## Saccharomyces cerevisiae ERT1 (Transcription activator of gluconeogenesis ERT1) [P38140]

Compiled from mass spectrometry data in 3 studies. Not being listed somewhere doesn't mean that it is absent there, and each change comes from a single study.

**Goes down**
Zeocin vs untreated, in wild-type cells, in chromatin fraction of alpha-factor G1-arrested Saccharomyces cerevisiae cells: 1.4× (n=3)
2 h glycerol at 37°C vs glucose, wild type, in Saccharomyces cerevisiae BY4741 cells: 2× (n=4)

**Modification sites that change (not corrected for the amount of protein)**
T3 phosphorylation (P38140): rapamycin for 1 h vs untreated, in npr1 deletion cells, in Saccharomyces cerevisiae cells grown in synthetic dextrose complete medium: 1.6× higher (n=3)